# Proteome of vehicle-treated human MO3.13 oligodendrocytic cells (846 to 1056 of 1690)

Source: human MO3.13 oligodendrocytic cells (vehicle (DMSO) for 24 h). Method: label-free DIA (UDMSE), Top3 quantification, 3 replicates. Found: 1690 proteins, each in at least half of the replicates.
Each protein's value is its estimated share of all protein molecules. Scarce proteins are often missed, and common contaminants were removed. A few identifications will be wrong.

| rank | gene name | share (ppm) |
| --- | --- | --- |
| 846 | HNRNPUL1 | 170 |
| 847 | CAPZA1 | 170 |
| 848 | GMPPA | 170 |
| 849 | EIF3F | 170 |
| 850 | PEBP1 | 170 |
| 851 | SSR1 | 170 |
| 852 | CARM1 | 170 |
| 853 | USP5 | 170 |
| 854 | MYH16 | 170 |
| 855 | COPS4 | 170 |
| 856 | USO1 | 170 |
| 857 | YTHDF3 | 170 |
| 858 | RPS19 | 170 |
| 859 | ACAA2 | 170 |
| 860 | ACACA | 170 |
| 861 | NMT1/NMT2 | 170 |
| 862 | SH3PXD2B | 170 |
| 863 | NARS1 | 170 |
| 864 | ARG2 | 170 |
| 865 | POTEE | 170 |
| 866 | LRRFIP1 | 170 |
| 867 | ILKAP | 170 |
| 868 | HDGFL2 | 160 |
| 869 | SLC25A13 | 160 |
| 870 | XPO7 | 160 |
| 871 | RNF40 | 160 |
| 872 | LINS1 | 160 |
| 873 | RPL29 | 160 |
| 874 | SUCLG1 | 160 |
| 875 | DHX16 | 160 |
| 876 | RNPS1/PLXNB3 | 160 |
| 877 | ARL6IP5 | 160 |
| 878 | ZFYVE26 | 160 |
| 879 | SEC62 | 160 |
| 880 | SPTLC1 | 160 |
| 881 | LAP3 | 160 |
| 882 | ENAH | 160 |
| 883 | TERF2 | 160 |
| 884 | PNPT1 | 160 |
| 885 | RDX | 160 |
| 886 | AATF | 160 |
| 887 | RUFY4 | 160 |
| 888 | TBL1XR1 | 150 |
| 889 | ADAR | 150 |
| 890 | NCAPG | 150 |
| 891 | HACD3 | 150 |
| 892 | PPME1 | 150 |
| 893 | MBOAT7 | 150 |
| 894 | MMUT | 150 |
| 895 | HSP90AB2P | 150 |
| 896 | CLINT1 | 150 |
| 897 | RAD21 | 150 |
| 898 | AP1B1 | 150 |
| 899 | RPL12 | 150 |
| 900 | TOMM34 | 150 |
| 901 | GRSF1 | 150 |
| 902 | PSMC3 | 150 |
| 903 | SRPRB | 150 |
| 904 | FLNB | 150 |
| 905 | PIGS | 150 |
| 906 | ARPC2 | 150 |
| 907 | CORO7 | 150 |
| 908 | PTGR1 | 150 |
| 909 | PRXL2A | 150 |
| 910 | GOT1 | 150 |
| 911 | TRIP12 | 150 |
| 912 | FTSJ3 | 150 |
| 913 | LIPE | 150 |
| 914 | PSMB5 | 150 |
| 915 | RECQL | 150 |
| 916 | DHCR24 | 150 |
| 917 | ROCK1 | 150 |
| 918 | ESF1 | 150 |
| 919 | EMC1 | 150 |
| 920 | TUBA1B | 150 |
| 921 | SRC | 150 |
| 922 | GATAD2A | 150 |
| 923 | UBE2NL/UBE2N | 150 |
| 924 | SMS | 150 |
| 925 | WDR18 | 150 |
| 926 | RRP9 | 140 |
| 927 | TIMM44 | 140 |
| 928 | TOMM40 | 140 |
| 929 | SEC31A | 140 |
| 930 | NUP155 | 140 |
| 931 | RPL26/RPL26L1 | 140 |
| 932 | OAT | 140 |
| 933 | MTREX | 140 |
| 934 | STRN4 | 140 |
| 935 | EBNA1BP2 | 140 |
| 936 | KDR | 140 |
| 937 | STAT1 | 140 |
| 938 | SLC3A2 | 140 |
| 939 | NDUFS1 | 140 |
| 940 | GYS1 | 140 |
| 941 | UBE2M | 140 |
| 942 | INA | 140 |
| 943 | SKP1 | 140 |
| 944 | ZNF709 | 140 |
| 945 | STK10 | 140 |
| 946 | CFAP90 | 140 |
| 947 | CNDP2 | 140 |
| 948 | GNAO1 | 140 |
| 949 | VASP | 140 |
| 950 | UAP1L1 | 140 |
| 951 | ARF4/ARF6 | 140 |
| 952 | AGPS | 140 |
| 953 | PYCR3 | 140 |
| 954 | RAB5C/RAB5B | 140 |
| 955 | CEP131 | 140 |
| 956 | MYL12B/MYL12A/MYL9 | 140 |
| 957 | BOP1 | 130 |
| 958 | DARS1 | 130 |
| 959 | DECR1 | 130 |
| 960 | IL17D | 130 |
| 961 | EMD | 130 |
| 962 | ATXN2L | 130 |
| 963 | RAVER1 | 130 |
| 964 | GPC1 | 130 |
| 965 | GPKOW | 130 |
| 966 | KRT19 | 130 |
| 967 | PAFAH1B1 | 130 |
| 968 | CYRIB | 130 |
| 969 | SHMT1 | 130 |
| 970 | FHOD1 | 130 |
| 971 | MVK | 130 |
| 972 | MYL6/MYL6B | 130 |
| 973 | MINK1 | 130 |
| 974 | EMILIN2 | 130 |
| 975 | TBL3 | 130 |
| 976 | CLNS1A | 130 |
| 977 | CTNND1 | 130 |
| 978 | FAR1 | 130 |
| 979 | OPHN1 | 130 |
| 980 | PSMA2 | 130 |
| 981 | SRPRA | 130 |
| 982 | EXOSC4 | 130 |
| 983 | MDC1 | 130 |
| 984 | ALDH9A1 | 130 |
| 985 | PC | 130 |
| 986 | LAMB1 | 130 |
| 987 | EXOSC2 | 130 |
| 988 | RANBP3 | 130 |
| 989 | TMED10 | 130 |
| 990 | COL2A1 | 130 |
| 991 | YBX3 | 130 |
| 992 | POLR2E | 130 |
| 993 | EIF6 | 130 |
| 994 | PPP1CA | 120 |
| 995 | DPP3 | 120 |
| 996 | PNMA8A | 120 |
| 997 | PEPD | 120 |
| 998 | HRC | 120 |
| 999 | XRN2 | 120 |
| 1000 | KLC2 | 120 |
| 1001 | CDH15 | 120 |
| 1002 | ARRB1 | 120 |
| 1003 | MON1B | 120 |
| 1004 | MVD | 120 |
| 1005 | G6PD | 120 |
| 1006 | FHAD1 | 120 |
| 1007 | GNB2/GNB4/GNB3 | 120 |
| 1008 | PDLIM5 | 120 |
| 1009 | SLC38A2 | 120 |
| 1010 | FARSA | 120 |
| 1011 | XPO5 | 120 |
| 1012 | TXLNA | 120 |
| 1013 | PPM1F | 120 |
| 1014 | GSK3B | 120 |
| 1015 | SPAG9 | 120 |
| 1016 | DNAJC10 | 120 |
| 1017 | SRP54 | 120 |
| 1018 | FAF1 | 120 |
| 1019 | CLIP1 | 120 |
| 1020 | SEC63 | 120 |
| 1021 | SUGT1 | 120 |
| 1022 | TCOF1 | 120 |
| 1023 | HSDL2 | 120 |
| 1024 | GATM | 120 |
| 1025 | AKR1A1 | 120 |
| 1026 | ACTL6A | 120 |
| 1027 | CDADC1 | 110 |
| 1028 | NOP14 | 110 |
| 1029 | ELAC2 | 110 |
| 1030 | SDF4 | 110 |
| 1031 | ADAMTS12 | 110 |
| 1032 | EML4 | 110 |
| 1033 | STK26 | 110 |
| 1034 | PLPBP | 110 |
| 1035 | PRKAR2A | 110 |
| 1036 | ARHGEF2 | 110 |
| 1037 | MTHFD1L | 110 |
| 1038 | PSPC1 | 110 |
| 1039 | APEH | 110 |
| 1040 | EIF3K | 110 |
| 1041 | SPTBN2 | 110 |
| 1042 | UCHL5 | 110 |
| 1043 | TRANK1 | 110 |
| 1044 | GGCT | 110 |
| 1045 | GATAD2B | 110 |
| 1046 | TPD52 | 110 |
| 1047 | PNN | 110 |
| 1048 | KLC1 | 110 |
| 1049 | RPS17 | 110 |
| 1050 | BZW2 | 110 |
| 1051 | FAN1 | 110 |
| 1052 | PRMT5 | 110 |
| 1053 | SRSF8 | 110 |
| 1054 | RHOA/RHOC/RHOB | 110 |
| 1055 | DFFA | 110 |
| 1056 | IKBIP | 110 |